# Arp5 (Actin-related protein 5), Drosophila melanogaster

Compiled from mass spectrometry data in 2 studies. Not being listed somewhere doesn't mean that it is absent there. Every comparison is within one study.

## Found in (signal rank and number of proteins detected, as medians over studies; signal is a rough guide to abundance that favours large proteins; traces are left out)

  prepupa	no. 3300 of 6900 (1 study)

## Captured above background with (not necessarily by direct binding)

  hangover-FLAG anti-FLAG IP vs untagged control anti-FLAG IP [nuclear extracts of Drosophila S2 cells]: 15× (n=3)
  hangover-GFP anti-GFP IP vs untagged control anti-GFP IP [nuclear extracts of Drosophila S2 cells]: quantified only in hangover-GFP IP (n=3)